# BIO3-BIO1, Bifunctional dethiobiotin synthetase/7,8-diamino-pelargonic acid aminotransferase, mitochondrial, Arabidopsis thaliana

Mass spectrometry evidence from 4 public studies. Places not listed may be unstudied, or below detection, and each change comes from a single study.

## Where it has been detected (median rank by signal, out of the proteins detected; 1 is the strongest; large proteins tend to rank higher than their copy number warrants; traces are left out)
  seedling — rank 3400 of 6100 (1 study)
  whole plant — rank 4200 of 7700 (2 studies, 3300 to 5100)
  seed — rank 4600 of 7800 (1 study)

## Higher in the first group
  Arabidopsis thaliana Col-0 plants; nitrogen starvation vs control with nitrogen: 1.7× (n=4)
  Arabidopsis thaliana plants; nitrogen starvation vs control with nitrogen, in atg5 knockout: 3× (n=4)